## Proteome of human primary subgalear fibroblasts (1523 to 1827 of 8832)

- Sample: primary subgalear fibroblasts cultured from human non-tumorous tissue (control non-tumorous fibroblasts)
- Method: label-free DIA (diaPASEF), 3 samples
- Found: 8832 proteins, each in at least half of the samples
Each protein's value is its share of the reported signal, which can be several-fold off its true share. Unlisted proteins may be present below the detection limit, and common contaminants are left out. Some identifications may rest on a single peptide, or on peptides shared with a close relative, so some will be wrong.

Rank	Symbol	Description	Abundance (%)
1523	PAK3	Serine/threonine-protein kinase PAK 3	0.012
1524	PODXL	Podocalyxin	0.012
1525	HNRNPUL1	Heterogeneous nuclear ribonucleoprotein U-like protein 1	0.012
1526	TMX1	Thioredoxin-related transmembrane protein 1	0.012
1527	CPPED1	Serine/threonine-protein phosphatase CPPED1	0.012
1528	PHYKPL	5-phosphohydroxy-L-lysine phospho-lyase	0.012
1529	ADAM10	Disintegrin and metalloproteinase domain-containing protein 10	0.012
1530	COPS2	COP9 signalosome complex subunit 2	0.012
1531	TBCD	Tubulin-specific chaperone D	0.012
1532	ELOC	Elongin-C	0.012
1533	UBE2I	SUMO-conjugating enzyme UBC9	0.012
1534	SF3B1	Splicing factor 3B subunit 1	0.012
1535	DCTN5	Dynactin subunit 5	0.012
1536	DDR2	Discoidin domain-containing receptor 2	0.012
1537	MAP4K3	Mitogen-activated protein kinase kinase kinase kinase 3	0.012
1538	ATP5MK	ATP synthase F(0) complex subunit k, mitochondrial	0.012
1539	WDR82	WD repeat-containing protein 82	0.012
1540	PAIP1	Polyadenylate-binding protein-interacting protein 1	0.012
1541	MRPL57	Large ribosomal subunit protein mL63	0.012
1542	GPX1	Glutathione peroxidase 1	0.012
1543	PTPN23	Tyrosine-protein phosphatase non-receptor type 23	0.012
1544	PSME2	Proteasome activator complex subunit 2	0.012
1545	ARHGEF2	Rho guanine nucleotide exchange factor 2	0.012
1546	DGKA	Diacylglycerol kinase alpha	0.012
1547	STXBP1	Syntaxin-binding protein 1	0.012
1548	UNC45A	Protein unc-45 homolog A	0.012
1549	ACAD9	Complex I assembly factor ACAD9, mitochondrial	0.012
1550	GRWD1	Glutamate-rich WD repeat-containing protein 1	0.012
1551	SVIL	Supervillin	0.012
1552	FAHD1	Oxaloacetate tautomerase FAHD1, mitochondrial	0.012
1553	DDRGK1	DDRGK domain-containing protein 1	0.012
1554	MYO1E	Unconventional myosin-Ie	0.012
1555	MAP2K1	Dual specificity mitogen-activated protein kinase kinase 1	0.012
1556	ZPR1	Zinc finger protein ZPR1	0.012
1557	SRSF7	Serine/arginine-rich splicing factor 7	0.012
1558	SARNP	SAP domain-containing ribonucleoprotein	0.012
1559	EIF2AK2	Interferon-induced, double-stranded RNA-activated protein kinase	0.012
1560	CDK5RAP3	CDK5 regulatory subunit-associated protein 3	0.012
1561	SLC12A4	Solute carrier family 12 member 4	0.012
1562	PSMD9	26S proteasome non-ATPase regulatory subunit 9	0.012
1563	CLN5	Bis(monoacylglycero)phosphate synthase CLN5	0.012
1564	STING1	Stimulator of interferon genes protein	0.012
1565	NEK9	Serine/threonine-protein kinase Nek9	0.012
1566	ATG3	Ubiquitin-like-conjugating enzyme ATG3	0.012
1567	SNRNP200	U5 small nuclear ribonucleoprotein 200 kDa helicase	0.012
1568	SLC25A4	ADP/ATP translocase 1	0.012
1569	SF1	Splicing factor 1	0.012
1570	ECPAS	Proteasome adapter and scaffold protein ECM29	0.012
1571	MAP4K4	Mitogen-activated protein kinase kinase kinase kinase 4	0.012
1572	PPP1R12A	Protein phosphatase 1 regulatory subunit 12A	0.012
1573	UCHL3	Ubiquitin carboxyl-terminal hydrolase isozyme L3	0.012
1574	MOB1A	MOB kinase activator 1A	0.012
1575	NDUFA10	NADH dehydrogenase [ubiquinone] 1 alpha subcomplex subunit 10, mitochondrial	0.012
1576	SMS	Spermine synthase	0.012
1577	TSG101	Tumor susceptibility gene 101 protein	0.012
1578	ATP9A	Probable phospholipid-transporting ATPase IIA	0.012
1579	SPART	Spartin	0.012
1580	GPC4	Glypican-4	0.012
1581	UBE2M	NEDD8-conjugating enzyme Ubc12	0.012
1582	CKAP5	Cytoskeleton-associated protein 5	0.012
1583	UBE2Z	Ubiquitin-conjugating enzyme E2 Z	0.012
1584	MRGPRF	Mas-related G-protein coupled receptor member F	0.012
1585	EHD4	EH domain-containing protein 4	0.012
1586	SEPTIN10	Septin-10	0.012
1587	RANGAP1	Ran GTPase-activating protein 1	0.012
1588	SPNS1	Protein spinster homolog 1	0.012
1589	GMPR2	GMP reductase 2	0.012
1590	NIPSNAP1	Protein NipSnap homolog 1	0.012
1591	PARP1	Poly [ADP-ribose] polymerase 1	0.012
1592	NCK1	SH2/SH3 adapter protein NCK1	0.012
1593	MAP2K3	Dual specificity mitogen-activated protein kinase kinase 3	0.012
1594	DHCR24	Delta(24)-sterol reductase	0.012
1595	CLIC2	Chloride intracellular channel protein 2	0.012
1596	ATP6V0A1	V-type proton ATPase 116 kDa subunit a 1	0.012
1597	AP1G1	AP-1 complex subunit gamma-1	0.012
1598	TNXB	Tenascin-X	0.012
1599	LMCD1	LIM and cysteine-rich domains protein 1	0.012
1600	SERPINB8	Serpin B8	0.012
1601	HKDC1	Hexokinase HKDC1	0.012
1602	STK39	STE20/SPS1-related proline-alanine-rich protein kinase	0.012
1603	ACSS2	Acetyl-coenzyme A synthetase, cytoplasmic	0.012
1604	ACP2	Lysosomal acid phosphatase	0.012
1605	EPDR1	Mammalian ependymin-related protein 1	0.012
1606	TNS1	Tensin-1	0.012
1607	DIABLO	Diablo IAP-binding mitochondrial protein	0.012
1608	EIF3L	Eukaryotic translation initiation factor 3 subunit L	0.012
1609	RABGAP1L	Rab GTPase-activating protein 1-like	0.012
1610	CLTB	Clathrin light chain B	0.012
1611	HLA-C	HLA class I histocompatibility antigen, C alpha chain	0.012
1612	CTBP1	C-terminal-binding protein 1	0.012
1613	PKN2	Serine/threonine-protein kinase N2	0.012
1614	GOLIM4	Golgi integral membrane protein 4	0.012
1615	AFG3L2	Mitochondrial inner membrane m-AAA protease component AFG3L2	0.011
1616	HMGB3	High mobility group protein B3	0.011
1617	GBP1	Guanylate-binding protein 1	0.011
1618	ZW10	Centromere/kinetochore protein zw10 homolog	0.011
1619	PCM1	Pericentriolar material 1 protein	0.011
1620	UBFD1	Ubiquitin domain-containing protein UBFD1	0.011
1621	STK3	Serine/threonine-protein kinase 3	0.011
1622	TMBIM1	Protein lifeguard 3	0.011
1623	GMPS	GMP synthase [glutamine-hydrolyzing]	0.011
1624	ARSA	Arylsulfatase A	0.011
1625	PDLIM2	PDZ and LIM domain protein 2	0.011
1626	YKT6	Synaptobrevin homolog YKT6	0.011
1627	PAK2	Serine/threonine-protein kinase PAK 2	0.011
1628	MEAK7	MTOR-associated protein MEAK7	0.011
1629	PRRC2C	Protein PRRC2C	0.011
1630	KGD4	Alpha-ketoglutarate dehydrogenase component 4	0.011
1631	SH3PXD2B	SH3 and PX domain-containing protein 2B	0.011
1632	SLC25A12	Electrogenic aspartate/glutamate antiporter SLC25A12, mitochondrial	0.011
1633	PXN	Paxillin	0.011
1634	LRRFIP1	Leucine-rich repeat flightless-interacting protein 1	0.011
1635	PFDN1	Prefoldin subunit 1	0.011
1636	RIC8A	Chaperone Ric-8A	0.011
1637	ANP32E	Acidic leucine-rich nuclear phosphoprotein 32 family member E	0.011
1638	FSTL1	Follistatin-related protein 1	0.011
1639	PPP5C	Serine/threonine-protein phosphatase 5	0.011
1640	VPS53	Vacuolar protein sorting-associated protein 53 homolog	0.011
1641	AGPS	Alkyldihydroxyacetonephosphate synthase, peroxisomal	0.011
1642	ELAVL1	ELAV-like protein 1	0.011
1643	HMGCL	Hydroxymethylglutaryl-CoA lyase, mitochondrial	0.011
1644	TLN2	Talin-2	0.011
1645	OSBP	Oxysterol-binding protein 1	0.011
1646	UBXN1	UBX domain-containing protein 1	0.011
1647	DERA	Deoxyribose-phosphate aldolase	0.011
1648	DCTD	Deoxycytidylate deaminase	0.011
1649	EMC3	ER membrane protein complex subunit 3	0.011
1650	IRGQ	Immunity-related GTPase family Q protein	0.011
1651	PRCP	Lysosomal Pro-X carboxypeptidase	0.011
1652	VPS16	Vacuolar protein sorting-associated protein 16 homolog	0.011
1653	GRPEL1	GrpE protein homolog 1, mitochondrial	0.011
1654	H3-7	Histone H3-7	0.011
1655	ATP6V1D	V-type proton ATPase subunit D	0.011
1656	CD47	Leukocyte surface antigen CD47	0.011
1657	GFUS	GDP-L-fucose synthase	0.011
1658	TUBA8	Tubulin alpha-8 chain	0.011
1659	FAH	Fumarylacetoacetase	0.011
1660	PDIA5	Protein disulfide-isomerase A5	0.011
1661	IDE	Insulin-degrading enzyme	0.011
1662	NIPSNAP3A	Protein NipSnap homolog 3A	0.011
1663	CYB5A	Cytochrome b5	0.011
1664	YIPF5	Protein YIPF5	0.011
1665	UPF1	Regulator of nonsense transcripts 1	0.011
1666	SH3GLB1	Endophilin-B1	0.011
1667	NQO2	Ribosyldihydronicotinamide dehydrogenase [quinone]	0.011
1668	SNAPIN	SNARE-associated protein Snapin	0.011
1669	SLC25A13	Electrogenic aspartate/glutamate antiporter SLC25A13, mitochondrial	0.011
1670	VAMP7	Vesicle-associated membrane protein 7	0.011
1671	RBBP4	Histone-binding protein RBBP4	0.011
1672	RANBP1	Ran-specific GTPase-activating protein	0.011
1673	SLC17A5	Sialin	0.011
1674	ADI1	Acireductone dioxygenase	0.011
1675	PABPC4	Polyadenylate-binding protein 4	0.011
1676	RETSAT	All-trans-retinol 13,14-reductase	0.011
1677	DCTN4	Dynactin subunit 4	0.011
1678	SUMF2	Inactive C-alpha-formylglycine-generating enzyme 2	0.011
1679	DNAJB11	DnaJ homolog subfamily B member 11	0.011
1680	EXOC4	Exocyst complex component 4	0.011
1681	API5	Apoptosis inhibitor 5	0.011
1682	CHMP5	Charged multivesicular body protein 5	0.011
1683	GNAQ	Guanine nucleotide-binding protein G(q) subunit alpha	0.011
1684	MPRIP	Myosin phosphatase Rho-interacting protein	0.011
1685	EIF2A	Eukaryotic translation initiation factor 2A	0.011
1686	PRUNE2	Protein prune homolog 2	0.011
1687	COPS5	COP9 signalosome complex subunit 5	0.011
1688	ARHGEF1	Rho guanine nucleotide exchange factor 1	0.011
1689	C1orf198	Uncharacterized protein C1orf198	0.011
1690	NCDN	Neurochondrin	0.011
1691	BAG6	Large proline-rich protein BAG6	0.011
1692	ARFIP1	Arfaptin-1	0.011
1693	ARHGAP17	Rho GTPase-activating protein 17	0.011
1694	SOD3	Extracellular superoxide dismutase [Cu-Zn]	0.011
1695	PSMG1	Proteasome assembly chaperone 1	0.011
1696	VPS35L	VPS35 endosomal protein-sorting factor-like	0.011
1697	EIF3K	Eukaryotic translation initiation factor 3 subunit K	0.011
1698	CYC1	Cytochrome c1, heme protein, mitochondrial	0.011
1699	SF3A3	Splicing factor 3A subunit 3	0.011
1700	DENND4A	C-myc promoter-binding protein	0.011
1701	SMARCA5	SWI/SNF-related matrix-associated actin-dependent regulator of chromatin subfamily A member 5	0.011
1702	SUPT16H	FACT complex subunit SPT16	0.011
1703	FUBP1	Far upstream element-binding protein 1	0.011
1704	FABP5	Fatty acid-binding protein 5	0.011
1705	FKBP4	Peptidyl-prolyl cis-trans isomerase FKBP4	0.011
1706	RALY	RNA-binding protein Raly	0.011
1707	CLDN11	Claudin-11	0.011
1708	HSP90AB4P	Putative heat shock protein HSP 90-beta 4	0.011
1709	MYO9B	Unconventional myosin-IXb	0.011
1710	DYNLL1	Dynein light chain 1, cytoplasmic	0.011
1711	GALK1	Galactokinase	0.011
1712	PTX3	Pentraxin-related protein PTX3	0.011
1713	SDF4	45 kDa calcium-binding protein	0.011
1714	SHFL	Shiftless antiviral inhibitor of ribosomal frameshifting protein	0.011
1715	NLRX1	NLR family member X1	0.011
1716	RAB20	Ras-related protein Rab-20	0.011
1717	ECM1	Extracellular matrix protein 1	0.011
1718	SEPHS1	Selenide, water dikinase 1	0.011
1719	STAT3	Signal transducer and activator of transcription 3	0.011
1720	VPS33A	Vacuolar protein sorting-associated protein 33A	0.011
1721	PCNA	Proliferating cell nuclear antigen	0.011
1722	UAP1L1	UDP-N-acetylhexosamine pyrophosphorylase-like protein 1	0.011
1723	ISOC2	Isochorismatase domain-containing protein 2	0.011
1724	KPNA4	Importin subunit alpha-3	0.011
1725	ECI1	Enoyl-CoA delta isomerase 1, mitochondrial	0.011
1726	TMEM165	Putative divalent cation/proton antiporter TMEM165	0.011
1727	TCEA1	Transcription elongation factor A protein 1	0.011
1728	CSNK2A1	Casein kinase II subunit alpha	0.011
1729	HSPBP1	Hsp70-binding protein 1	0.011
1730	PPA2	Inorganic pyrophosphatase 2, mitochondrial	0.011
1731	SSRP1	FACT complex subunit SSRP1	0.01
1732	LEMD2	LEM domain-containing protein 2	0.01
1733	IGF2BP3	Insulin-like growth factor 2 mRNA-binding protein 3	0.01
1734	RAB31	Ras-related protein Rab-31	0.01
1735	HINT2	Adenosine 5'-monophosphoramidase HINT2	0.01
1736	RAF1	RAF proto-oncogene serine/threonine-protein kinase	0.01
1737	NOTCH2	Neurogenic locus notch homolog protein 2	0.01
1738	Q6ZSR9	Uncharacterized protein FLJ45252	0.01
1739	ASNS	Asparagine synthetase [glutamine-hydrolyzing]	0.01
1740	IMPA1	Inositol monophosphatase 1	0.01
1741	DOCK7	Dedicator of cytokinesis protein 7	0.01
1742	PODN	Podocan	0.01
1743	SEC61A1	Protein transport protein Sec61 subunit alpha isoform 1	0.01
1744	EXOC6B	Exocyst complex component 6B	0.01
1745	LNPK	Endoplasmic reticulum junction formation protein lunapark	0.01
1746	CBX3	Chromobox protein homolog 3	0.01
1747	GOLGA4	Golgin subfamily A member 4	0.01
1748	AMDHD2	N-acetylglucosamine-6-phosphate deacetylase	0.01
1749	LYPLA2	Acyl-protein thioesterase 2	0.01
1750	COMMD6	COMM domain-containing protein 6	0.01
1751	ALDH16A1	Aldehyde dehydrogenase family 16 member A1	0.01
1752	GFRA1	GDNF family receptor alpha-1	0.01
1753	PEX11B	Peroxisomal membrane protein 11B	0.01
1754	PGM2	Phosphopentomutase	0.01
1755	GATD1	Glutamine amidotransferase-like class 1 domain-containing protein 1	0.01
1756	NUMA1	Nuclear mitotic apparatus protein 1	0.01
1757	CCN1	CCN family member 1	0.01
1758	CDC42BPB	Serine/threonine-protein kinase MRCK beta	0.01
1759	OPA1	Dynamin-like GTPase OPA1, mitochondrial	0.01
1760	KPNA6	Importin subunit alpha-7	0.01
1761	YAP1	Transcriptional coactivator YAP1	0.01
1762	SRSF9	Serine/arginine-rich splicing factor 9	0.01
1763	CAB39	Calcium-binding protein 39	0.01
1764	JAK1	Tyrosine-protein kinase JAK1	0.01
1765	SUGT1	Protein SGT1 homolog	0.01
1766	THRAP3	Thyroid hormone receptor-associated protein 3	0.01
1767	WASHC2A	WASH complex subunit 2A	0.01
1768	MFSD1	Lysosomal dipeptide transporter MFSD1	0.01
1769	WDR11	WD repeat-containing protein 11	0.01
1770	NRAS	GTPase NRas	0.01
1771	HIGD2A	HIG1 domain family member 2A, mitochondrial	0.01
1772	SP140L	Nuclear body protein SP140-like protein	0.01
1773	TOMM70	Mitochondrial import receptor subunit TOM70	0.01
1774	POMK	Protein O-mannose kinase	0.01
1775	VBP1	Prefoldin subunit 3	0.01
1776	TNPO3	Transportin-3	0.01
1777	RETREG3	Reticulophagy regulator 3	0.01
1778	NAA15	N-alpha-acetyltransferase 15, NatA auxiliary subunit	0.01
1779	USP39	Ubiquitin carboxyl-terminal hydrolase 39	0.01
1780	SGSH	N-sulphoglucosamine sulphohydrolase	0.01
1781	PPP3CA	Protein phosphatase 3 catalytic subunit alpha	0.01
1782	SRPX	Sushi repeat-containing protein SRPX	0.01
1783	TAP1	Antigen peptide transporter 1	0.01
1784	IFIT5	Interferon-induced protein with tetratricopeptide repeats 5	0.01
1785	MVD	Diphosphomevalonate decarboxylase	0.01
1786	EXOC2	Exocyst complex component 2	0.01
1787	MMUT	Methylmalonyl-CoA mutase, mitochondrial	0.01
1788	HPRT1	Hypoxanthine-guanine phosphoribosyltransferase	0.01
1789	STRIP1	Striatin-interacting protein 1	0.01
1790	CYRIB	CYFIP-related Rac1 interactor B	0.01
1791	ECE1	Endothelin-converting enzyme 1	0.01
1792	LAMB2	Laminin subunit beta-2	0.01
1793	UACA	Uveal autoantigen with coiled-coil domains and ankyrin repeats	0.01
1794	SRP54	Signal recognition particle subunit SRP54	0.01
1795	RAB34	Ras-related protein Rab-34	0.01
1796	TRIP11	Thyroid receptor-interacting protein 11	0.01
1797	EMC1	ER membrane protein complex subunit 1	0.0099
1798	OGA	Protein O-GlcNAcase	0.0099
1799	GMPPA	Mannose-1-phosphate guanylyltransferase regulatory subunit alpha	0.0099
1800	COX7C	Cytochrome c oxidase subunit 7C, mitochondrial	0.0099
1801	EMC2	ER membrane protein complex subunit 2	0.0099
1802	MFF	Mitochondrial fission factor	0.0099
1803	ITPR3	Inositol 1,4,5-trisphosphate-gated calcium channel ITPR3	0.0099
1804	DTD1	D-aminoacyl-tRNA deacylase 1	0.0099
1805	VPS13C	Intermembrane lipid transfer protein VPS13C	0.0099
1806	SNAP91	Clathrin coat assembly protein AP180	0.0099
1807	MYBBP1A	Myb-binding protein 1A	0.0098
1808	MT-ND1	NADH-ubiquinone oxidoreductase chain 1	0.0098
1809	SRPRA	Signal recognition particle receptor subunit alpha	0.0098
1810	CARHSP1	Calcium-regulated heat-stable protein 1	0.0098
1811	CCDC47	PAT complex subunit CCDC47	0.0098
1812	SEC16A	Protein transport protein Sec16A	0.0098
1813	PLXND1	Plexin-D1	0.0098
1814	MROH1	Maestro heat-like repeat-containing protein family member 1	0.0098
1815	ZFAND2B	AN1-type zinc finger protein 2B	0.0098
1816	TIGAR	Fructose-2,6-bisphosphatase TIGAR	0.0098
1817	CRIP1	Cysteine-rich protein 1	0.0098
1818	RMDN1	Regulator of microtubule dynamics protein 1	0.0098
1819	RASA1	Ras GTPase-activating protein 1	0.0098
1820	NPM3	Nucleoplasmin-3	0.0097
1821	BTF3	Transcription factor BTF3	0.0097
1822	TFG	Protein TFG	0.0097
1823	PLCB3	1-phosphatidylinositol 4,5-bisphosphate phosphodiesterase beta-3	0.0097
1824	SRSF11	Serine/arginine-rich splicing factor 11	0.0097
1825	EXOC7	Exocyst complex component 7	0.0097
1826	PYGL	Glycogen phosphorylase, liver form	0.0097
1827	CCDC80	Coiled-coil domain-containing protein 80	0.0097